# Smap2, Small ArfGAP2, Rattus norvegicus

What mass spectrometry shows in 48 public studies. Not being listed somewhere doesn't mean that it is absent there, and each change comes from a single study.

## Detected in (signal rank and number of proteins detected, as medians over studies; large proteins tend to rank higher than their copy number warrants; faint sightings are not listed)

  trigeminal ganglion: no. 680 of 4800 (1 study)
  cerebellum molecular layer: no. 1100 of 5100 (1 study)
  medial amygdala: no. 1300 of 4500 (1 study)
  cerebellar white matter: no. 1400 of 4900 (1 study)
  INS-1E cells: no. 1600 of 6300 (2 studies, 1100 to 2100)
  lung: no. 1800 of 7600 (2 studies, 1600 to 2000)
  heart left ventricle: no. 1300 of 3600 (2 studies, 770 to 1700)
  NR8383 cells: no. 1700 of 6000 (1 study)
  INS-1 cells: no. 1600 of 5000 (1 study)
  prostate: no. 1500 of 3900 (1 study)
  hippocampus: no. 1800 of 5200 (6 studies, 1400 to 2900)
  frontal cortex: no. 1900 of 5800 (2 studies, 1800 to 2000)
  cortical neurons: no. 1500 of 3300 (2 studies, 840 to 2100)
  visual cortex: no. 1100 of 1900 (1 study)
  PC12 cells: no. 1600 of 3900 (1 study)
  testis: no. 1900 of 5600 (1 study)
  bone marrow mesenchymal stromal cells: no. 2500 of 7300 (1 study)
  submandibular gland: no. 2000 of 4700 (1 study)
  cardiomyocytes: no. 2200 of 5500 (1 study)
  neocortex: no. 1700 of 3300 (1 study)
  oligodendrocyte precursor cells: no. 1800 of 3400 (1 study)
  spinal cord: no. 2600 of 6700 (2 studies, 2200 to 3000)
  nucleus accumbens: no. 2400 of 5900 (2 studies, 2000 to 2900)
  glomerulus: no. 2500 of 6200 (1 study)
  left ventricle: no. 2400 of 5400 (1 study)
  kidney: no. 2800 of 7300 (3 studies, 2200 to 2900)
  liver: no. 2100 of 4100 (5 studies, 1600 to 2400)
  heart: no. 2300 of 4600 (5 studies, 2000 to 2500)
  brain: no. 2200 of 3900 (3 studies, 1100 to 2300)
  right ventricle: no. 2600 of 5300 (1 study)
  medial prefrontal cortex: no. 2500 of 4500 (1 study)
  kidney tubules: no. 3100 of 5900 (1 study)
  right atrium: no. 3200 of 5700 (1 study)
  left atrium: no. 3200 of 5600 (1 study)
  neurointermediate lobe of pituitary: no. 3700 of 7400 (2 studies, 3700 to 3800)
  heart primordium: no. 4700 of 7200 (1 study)
  primitive heart tube: no. 4800 of 7100 (1 study)

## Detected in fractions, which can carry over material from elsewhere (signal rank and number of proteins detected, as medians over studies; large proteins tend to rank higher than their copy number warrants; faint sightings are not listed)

  INS-1E cells, cytoplasm: no. 1200 of 6800 (1 study)
  frontal cortex, synaptosomes: no. 1800 of 6700 (1 study)

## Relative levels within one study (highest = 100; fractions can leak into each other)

  skeletal muscle 100, testis 56, lung 49, kidney 47
  fractions of INS-1E cells: cytoplasm 100, whole 36, nucleus 9, membranes 5

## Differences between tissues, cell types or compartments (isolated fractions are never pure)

  cytoplasm vs total lysate — Rattus norvegicus INS-1E cells — 1.9x higher (n=3)
  membrane fraction vs total lysate — Rattus norvegicus INS-1E cells — 8.2x lower (n=3)
  nucleus vs total lysate — Rattus norvegicus INS-1E cells — 4x lower (n=3)
  left atrium vs left ventricle — heart tissue of rats — 2x lower (n=3)
  leg muscle vs kidney — Rattus norvegicus — 2.3x higher (n=4)